Striatum proteome of exercising mtDNA mutator (PolgA proofreading-deficient) versus wild-type mice

Homozygous PolgA proofreading-deficient knock-in mice build up mutations in their mitochondrial DNA and age prematurely. Their wild-type littermates have a normal nuclear genome. From 10 weeks of age, both genotypes had access to running wheels, and striatum was collected from the males at 30 weeks. Voluntary running has been reported to ease several aging features in the mutator mice.

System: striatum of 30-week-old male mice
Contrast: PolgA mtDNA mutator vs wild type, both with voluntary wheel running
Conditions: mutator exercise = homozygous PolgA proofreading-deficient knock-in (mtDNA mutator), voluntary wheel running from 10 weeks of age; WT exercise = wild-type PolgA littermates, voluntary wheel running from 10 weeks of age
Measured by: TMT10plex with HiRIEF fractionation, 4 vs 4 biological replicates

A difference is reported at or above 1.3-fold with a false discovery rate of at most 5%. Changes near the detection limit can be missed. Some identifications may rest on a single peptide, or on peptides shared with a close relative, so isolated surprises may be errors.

Of 11474 proteins compared, 2 were higher and 1 lower in “mutator exercise” than in “WT exercise”.

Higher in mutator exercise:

| gene name | accession | name | factor | q |
| --- | --- | --- | --- | --- |
| Hddc3 | Q9D114 | Guanosine-3',5'-bis(diphosphate) 3'-pyrophosphohydrolase MESH1 | 4.1× | 0.005 |
| Vwa1 | Q8R2Z5 | von Willebrand factor A domain-containing protein 1 | 1.3× | 0.04 |

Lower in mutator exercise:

| gene | accession | protein | factor | q |
| --- | --- | --- | --- | --- |
| Aacs | Q9D2R0 | Acetoacetyl-CoA synthetase | 1.3× | 0.03 |

Under voluntary running, very few striatal proteins pass the strict test for a difference between genotypes. The most prominent is the ppGpp hydrolase HDDC3 (MESH1), which is higher in the mutators.